**MRPL50 – Large ribosomal subunit protein mL50, Homo sapiens (entries 1 to 214 of 643)**

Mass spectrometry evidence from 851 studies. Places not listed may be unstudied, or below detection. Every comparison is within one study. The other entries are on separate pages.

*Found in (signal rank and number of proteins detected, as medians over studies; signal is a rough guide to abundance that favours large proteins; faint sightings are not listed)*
- OV231 cells; no. 630 of 7200 (1 study)
- PEO1 cells; no. 840 of 6300 (1 study)
- NBL-S cells; no. 740 of 3900 (1 study)
- NLF cells; no. 730 of 3600 (1 study)
- BE(2)-C cells; no. 910 of 5400 (2 studies, 890 to 940)
- VL-17A cells; no. 1100 of 6100 (1 study)
- MFM223 and MDA-MB-231 cells; no. 1100 of 6900 (1 study)
- skin organoid epidermis; no. 1200 of 7100 (1 study)
- EBC-1 cells; no. 1000 of 5000 (2 studies, 880 to 1200)
- OVCAR-3 cells; no. 1400 of 8700 (2 studies, 1000 to 1800)
- leukemic stem/progenitor cells; no. 1300 of 7800 (1 study)
- MDA-MB-415 cells; no. 960 of 4000 (1 study)
- pancreatic cancer cells; no. 1300 of 7000 (2 studies, 1200 to 1400)
- HEK293A cells; no. 1000 of 4400 (1 study)
- OV81.2 cells; no. 1300 of 7200 (1 study)
- prostate cancer cells; no. 1400 of 8400 (2 studies, 1300 to 1600)
- colorectal adenoma; no. 1200 of 5200 (2 studies, 1100 to 1200)
- mobilized peripheral blood CD34+ cells; no. 1500 of 8300 (1 study)
- H441 cells; no. 1400 of 7600 (3 studies, 1100 to 1500)
- bile duct; no. 1100 of 4600 (1 study)
- SK-MEL-2 cells; no. 1400 of 6600 (1 study)
- AMO-1 cells; no. 1300 of 5300 (1 study)
- HEK293T cells (Homo sapiens with Severe acute respiratory syndrome coronavirus 2); no. 1300 of 5200 (1 study)
- A431 cells; no. 1600 of 7900 (3 studies, 1300 to 4000)
- intestine; no. 900 of 2600 (1 study)
- HT-29 cells; no. 1500 of 7500 (5 studies, 650 to 3000)
- NCI-H2030 cells; no. 1400 of 6200 (1 study)
- induced hepatocytes; no. 1400 of 5900 (1 study)
- CD4+ T cells; no. 1600 of 7700 (2 studies, 1000 to 2300)
- H1299 cells; no. 1600 of 7300 (3 studies, 830 to 2000)
- mammary xenograft tumor (Homo sapiens with Mus musculus); no. 1800 of 8100 (1 study)
- H460 cells; no. 1400 of 4800 (2 studies, 900 to 1800)
- JJN-3 cells; no. 1800 of 8400 (1 study)
- aortic smooth muscle cells; no. 1400 of 5300 (1 study)
- pluripotent stem cells; no. 1500 of 5600 (1 study)
- HD-MB03 cells; no. 1300 of 4300 (2 studies, 970 to 1600)
- OVSAHO cells; no. 1400 of 5000 (1 study)
- MM.1S cells; no. 1500 of 5600 (8 studies, middle half 1200 to 2100)
- NCI-H23 cells; no. 1500 of 6100 (2 studies, 1400 to 1700)
- occipital artery; no. 1300 of 4200 (1 study)
- pancreatic cancer cell lines; no. 1200 of 3500 (1 study)
- EA.hy926 cells; no. 1800 of 7900 (2 studies)
- lymphoma cell lines; no. 1900 of 9100 (1 study)
- SK-N-BE(2)-C cells; no. 1400 of 4700 (1 study)
- LN-229 cells; no. 670 of 1100 (1 study)
- A2780 cells; no. 1600 of 6100 (4 studies, 1200 to 1700)
- left ventricle myocardium; no. 1100 of 2800 (1 study)
- NIH:OVCAR-3 cells; no. 1500 of 4900 (1 study)
- colorectal cancer organoids; no. 1700 of 6300 (2 studies, 1500 to 1800)
- H4 cells; no. 1500 of 5100 (1 study)
- lung adenocarcinoma cells; no. 1800 of 7100 (2 studies, 1200 to 2400)
- induced pluripotent stem cells; no. 1800 of 7000 (14 studies, middle half 1600 to 2000)
- iPSC-derived cardiomyocytes; no. 1700 of 6100 (6 studies, 940 to 2100)
- LNCaP cells; no. 1700 of 6100 (6 studies, 970 to 2600)
- ChiPS4 cells; no. 1300 of 3900 (1 study)
- KYSE-270 cells; no. 1900 of 8300 (1 study)
- SW1463 cells; no. 2000 of 8600 (1 study)
- SaOS-2 cells; no. 1600 of 5400 (2 studies, 590 to 2600)
- HepG2 cells; no. 1700 of 6400 (18 studies, middle half 1300 to 2100)
- RPMI-8226 cells; no. 1700 of 6200 (2 studies)
- colon goblet cells; no. 1800 of 6800 (1 study)
- H1975 cells; no. 1200 of 3000 (1 study)
- VCaP cells; no. 1700 of 6300 (2 studies, 1400 to 2100)
- BeWo b30 cells; no. 1400 of 4000 (1 study)
- kidney endothelial cells; no. 2000 of 8500 (1 study)
- SK-MEL-239 cells; no. 1500 of 4700 (1 study)
- KMS-34 cells; no. 1500 of 4700 (1 study)
- SU.86.86 cells; no. 2000 of 7900 (1 study)
- HMC3 cells; no. 2000 of 8100 (2 studies, 620 to 3400)
- SK-BR-3 cells; no. 1700 of 5600 (3 studies, 660 to 3400)
- D283 Med cells; no. 2200 of 9600 (1 study)
- temporal artery; no. 1500 of 4200 (1 study)
- LS180 cells; no. 2400 of 11000 (1 study)
- colon organoids; no. 2000 of 7500 (1 study)
- ES-2 cells; no. 1600 of 4800 (1 study)
- KURAMOCHI cells; no. 1600 of 5100 (1 study)
- SU-DIPGXIII cells; no. 1200 of 2600 (1 study)
- endothelial colony forming cells; no. 2100 of 8300 (1 study)
- cardiac endothelial cells; no. 2100 of 8400 (1 study)
- SK-N-SH cells; no. 1300 of 3300 (1 study)
- lung endothelial cells; no. 2100 of 8500 (1 study)
- IGROV1 cells; no. 1700 of 5200 (1 study)
- LP-1 cells; no. 2100 of 8100 (1 study)
- brain endothelial cells; no. 2100 of 8500 (1 study)
- interventricular septum; no. 1700 of 5400 (1 study)
- H292 cells; no. 960 of 1700 (1 study)
- prostate tumor orthograft (Homo sapiens with Mus musculus); no. 1300 of 3000 (1 study)
- choroid plexus organoids; no. 1900 of 6300 (1 study)
- naive pluripotent stem cells; no. 1500 of 4300 (1 study)
- embryonic stem cells; no. 2000 of 7100 (6 studies, 1200 to 3500)
- U-87 MG cells; no. 2000 of 7400 (3 studies, 1200 to 3400)
- iPSC-derived macrophages; no. 1900 of 6400 (2 studies, 1500 to 2300)
- HEK293 Flp-In cells; no. 2200 of 8400 (1 study)
- skin tumor; no. 1900 of 6500 (1 study)
- AGS cells; no. 1700 of 5300 (3 studies, 1700 to 1800)
- Merkel cell carcinoma xenograft tumor (Homo sapiens with Mus musculus); no. 2500 of 11000 (1 study)
- NCI-H929 cells; no. 2200 of 8500 (1 study)
- glioblastoma primary cells; no. 1300 of 3200 (1 study)
- SK-N-SH cells (Homo sapiens with Japanese encephalitis virus); no. 1400 of 3200 (1 study)
- SK-N-SH cells (Homo sapiens with West Nile virus); no. 1400 of 3200 (1 study)
- JHOC-5 cells; no. 2000 of 6900 (2 studies, 1500 to 2500)
- MV4-11 cells; no. 1900 of 6300 (6 studies, 1700 to 3600)
- WM-266-4 cells; no. 1200 of 2500 (1 study)
- KM12 cells; no. 2000 of 6700 (1 study)
- AML cells; no. 1900 of 5800 (4 studies, 1500 to 2300)
- HL-60 cells; no. 1900 of 5700 (3 studies, 1500 to 2200)
- rectal cancer; no. 1600 of 4000 (1 study)
- neurons; no. 1900 of 5800 (1 study)
- RH36 cells; no. 1600 of 4300 (1 study)
- gastric cancer cell lines; no. 2200 of 7500 (1 study)
- RD cells; no. 2200 of 7700 (2 studies, 1800 to 2500)
- cardiac microtissue; no. 1400 of 3300 (1 study)
- U251 cells; no. 1800 of 5400 (3 studies, 1700 to 2300)
- PLB-985 cells; no. 1900 of 5900 (1 study)
- cultured breast cell line; no. 2100 of 6900 (1 study)
- HMEC-1 cells; no. 1500 of 3300 (1 study)
- Hs 578T cells; no. 1900 of 5800 (1 study)
- colon cancer cells; no. 2000 of 6100 (1 study)
- liver endothelial cells; no. 2300 of 8400 (1 study)
- iPSC-derived neurons; no. 1900 of 5600 (2 studies, 1800 to 1900)
- T24 cells; no. 2200 of 7700 (2 studies, 1900 to 2500)
- WM239A cells; no. 2100 of 7200 (1 study)
- HMy2.C1R cells; no. 2200 of 7700 (1 study)
- cancer cell lines; no. 2100 of 6900 (2 studies, 1900 to 2300)
- proximal tubular epithelial cells; no. 2000 of 6400 (1 study)
- AC16 cells (Homo sapiens with Severe acute respiratory syndrome coronavirus 2); no. 1700 of 4400 (1 study)
- teratoma; no. 1500 of 3400 (1 study)
- blood outgrowth endothelial cells; no. 2400 of 8300 (1 study)
- kidney tubulointerstitium; no. 2100 of 6800 (1 study)
- TT cells; no. 2300 of 8100 (1 study)
- HEK293 cells; no. 2100 of 6500 (36 studies, middle half 1700 to 2500)
- double-positive cells; no. 2000 of 5800 (1 study)
- fibroblasts; no. 2000 of 5700 (4 studies, 1200 to 4600)
- CaOV3 cells; no. 1900 of 5000 (1 study)
- A549 cells (Homo sapiens with Influenza A virus); no. 2400 of 8600 (3 studies, 2000 to 2500)
- OPM-2 cells; no. 2400 of 8100 (1 study)
- iPS cells; no. 1600 of 3800 (4 studies, 1500 to 2700)
- iPSC-derived midbrain dopaminergic neurons; no. 2200 of 6800 (2 studies, 2000 to 2400)
- HEK293T cells; no. 2000 of 5600 (36 studies, middle half 1500 to 2600)
- myocardium; no. 1400 of 2800 (1 study)
- SH-SY5Y cells; no. 2300 of 7500 (13 studies, middle half 1500 to 3100)
- A375R cells; no. 2000 of 5600 (1 study)
- MCF7 and T47D cells; no. 2300 of 7400 (1 study)
- HSC-6 cells; no. 1500 of 3200 (1 study)
- LX-2 cells; no. 2300 of 7300 (2 studies)
- muscle-tendon tissue; no. 1500 of 3000 (1 study)
- aortic endothelial cells; no. 2100 of 6100 (2 studies, 2100 to 2200)
- liver metastasis; no. 2300 of 7000 (1 study)
- iPSC-derived cardiomyocyte differentiation culture; no. 1800 of 4400 (1 study)
- bronchoalveolar lavage fluid; no. 1900 of 4600 (1 study)
- MCF10A cells; no. 2200 of 6800 (6 studies, 860 to 3300)
- MOLM-13 cells; no. 2100 of 5800 (3 studies, 740 to 2800)
- type 2 skeletal muscle fibers; no. 1200 of 1900 (1 study)
- B-ALL cells; no. 1200 of 1800 (1 study)
- BT40 cells; no. 1900 of 4600 (1 study)
- neural progenitor cells; no. 2400 of 7300 (3 studies, 2100 to 2400)
- blastocyst; no. 2100 of 5800 (1 study)
- cholangiocytes; no. 2400 of 7500 (1 study)
- AC16 cells; no. 2200 of 6500 (2 studies, 2000 to 2500)
- THP-1 cells (Homo sapiens with Semliki Forest virus); no. 2000 of 4900 (1 study)
- SCC-25 cells; no. 1600 of 3300 (1 study)
- T-REx-293 cells; no. 2400 of 7100 (2 studies, 2200 to 2500)
- SD-1 cells; no. 2100 of 5700 (1 study)
- HCT116 cells; no. 2100 of 5500 (28 studies, middle half 1700 to 2500)
- GP2d cells; no. 2200 of 6200 (1 study)
- SUM159PT cells; no. 2100 of 5600 (6 studies, 840 to 3600)
- pancreatic islets; no. 2400 of 6900 (1 study)
- Huh7 cells; no. 2400 of 7400 (9 studies, middle half 1800 to 3000)
- intestinal organoid monolayers (Homo sapiens with microbial community); no. 2300 of 6300 (1 study)
- MEL202 R625G-DEG cells; no. 2500 of 7900 (1 study)
- A549 cells; no. 2300 of 6300 (23 studies, middle half 1900 to 3000)
- Ewing sarcoma cells; no. 2400 of 7300 (1 study)
- jejunal enterocytes; no. 2200 of 6200 (1 study)
- SCaBER cells; no. 2100 of 5400 (1 study)
- HepaRG cells; no. 1300 of 2200 (2 studies, 1300 to 1400)
- HaCaT cells; no. 2300 of 6600 (5 studies, 1300 to 2600)
- breast tumor; no. 1900 of 4600 (3 studies, 1700 to 3500)
- TEX cells; no. 2400 of 6800 (1 study)
- cultured cancer cells; no. 2600 of 8300 (1 study)
- HepAD38 cells; no. 1900 of 4400 (1 study)
- ERα-CALUX cells; no. 2000 of 4700 (1 study)
- HEL cells; no. 2100 of 5500 (1 study)
- OCI-AML5 cells; no. 2200 of 5900 (1 study)
- MCF-7 cells; no. 2200 of 5900 (23 studies, middle half 1700 to 2600)
- jejunal mucosa; no. 2300 of 6400 (1 study)
- MEG-01 cells; no. 2500 of 7300 (2 studies, 2000 to 2900)
- NCI-H292 cells; no. 1300 of 2000 (1 study)
- dermal microvascular endothelial cells; no. 2400 of 6700 (2 studies, 2200 to 2500)
- HCC1937 cells; no. 1900 of 4100 (1 study)
- K562 cells; no. 2300 of 6100 (17 studies, middle half 1700 to 2900)
- pancreas; no. 2300 of 6200 (1 study)
- MIA PaCa-2 cells; no. 2300 of 6100 (8 studies, middle half 2200 to 2700)
- coronary artery endothelial cells; no. 2000 of 4800 (2 studies, 1200 to 2800)
- brain microvascular endothelial cells; no. 2000 of 4900 (5 studies, 1900 to 2300)
- CuFi-5 cells; no. 1800 of 3700 (1 study)
- SK-N-BE(2) cells (Homo sapiens with Human alphaherpesvirus 3); no. 2200 of 5600 (1 study)
- amniotic fluid cells; no. 1500 of 2700 (1 study)
- HUVEC-CS cells; no. 2300 of 5900 (1 study)
- U2OS cells; no. 2400 of 6500 (14 studies, middle half 2100 to 2600)
- 1321N1 cells; no. 3100 of 11000 (1 study)
- neutrophils; no. 1500 of 2500 (1 study)
- A549-ACE2 cells (Homo sapiens with Severe acute respiratory syndrome coronavirus 2); no. 2200 of 5400 (2 studies, 1900 to 2500)
- pancreatic ductal adenocarcinoma xenograft (Homo sapiens with Mus musculus); no. 1600 of 2800 (1 study)
- umbilical vein endothelial cells; no. 2200 of 5600 (4 studies, 1600 to 2400)
- Mono-Mac-6 cells; no. 2300 of 6000 (1 study)
- type 1 skeletal muscle fibers; no. 1300 of 1900 (1 study)
- HSMM-C3 cells; no. 1900 of 4100 (1 study)
- neural stem cells; no. 2700 of 8400 (2 studies, 2600 to 2800)
- dermal fibroblasts; no. 2300 of 5800 (5 studies, 900 to 3500)
- KG-1 cells; no. 2300 of 6000 (1 study)
- AsPC-1 cells; no. 2200 of 5300 (2 studies)
- MM6 cells; no. 2300 of 5900 (1 study)
- GSC456 glioblastoma stem cells; no. 2500 of 7000 (1 study)
- heart; no. 2000 of 4300 (2 studies, 1900 to 2000)